== Dedicator of cytokinesis 9 (DOCK9), Equus caballus ==

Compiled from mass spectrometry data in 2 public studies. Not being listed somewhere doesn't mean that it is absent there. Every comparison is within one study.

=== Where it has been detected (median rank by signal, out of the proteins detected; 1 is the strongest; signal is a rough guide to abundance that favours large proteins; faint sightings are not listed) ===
• deep digital flexor tendon — no. 1500 of 3900 (1 study)
• superficial digital flexor tendon — no. 1900 of 4600 (1 study)
• common digital extensor tendon — no. 1800 of 3800 (1 study)
• left ventricle — no. 3100 of 4500 (1 study)